prrc2c Proline-rich coiled-coil 2C in Danio rerio

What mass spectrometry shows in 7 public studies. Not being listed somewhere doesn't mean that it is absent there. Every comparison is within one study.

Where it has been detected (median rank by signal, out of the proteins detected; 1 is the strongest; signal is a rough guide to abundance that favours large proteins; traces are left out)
* embryo	rank 860 of 5700 (2 studies, 810 to 920)
* larval trunk	rank 2300 of 5700 (1 study)
* ventricle	rank 2600 of 5000 (1 study)
* atrium	rank 2800 of 5300 (1 study)
* PAC2 cells	rank 3200 of 6400 (1 study)
* larva	rank 3400 of 6000 (1 study)
* liver	rank 3300 of 5200 (1 study)